# hydroxyacyl-CoA dehydrogenase (HADH), Equus caballus

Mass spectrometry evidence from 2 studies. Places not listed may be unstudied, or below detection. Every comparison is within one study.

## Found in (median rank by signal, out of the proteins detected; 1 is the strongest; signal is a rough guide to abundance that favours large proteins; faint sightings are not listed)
left atrium | no. 63 of 4500 (1 study)
right ventricle | no. 79 of 4600 (1 study)
left ventricle | no. 90 of 4500 (1 study)
right atrium | no. 110 of 4800 (1 study)
yolk sac fluid | no. 180 of 660 (1 study)